Sus scrofa XYLB (Xylulose kinase) [F1RRB3]

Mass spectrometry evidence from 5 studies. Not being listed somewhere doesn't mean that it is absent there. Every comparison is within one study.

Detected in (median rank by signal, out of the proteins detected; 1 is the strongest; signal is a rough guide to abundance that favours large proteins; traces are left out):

• kidney	#610 of 3300 (1 study)
• liver	#1100 of 3700 (2 studies, 540 to 1700)
• jejunum	#1900 of 3500 (1 study)
• duodenum	#2300 of 3500 (1 study)

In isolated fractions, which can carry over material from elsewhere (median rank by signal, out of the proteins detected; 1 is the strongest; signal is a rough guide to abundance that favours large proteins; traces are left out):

• liver, cytosol	#370 of 1300 (1 study)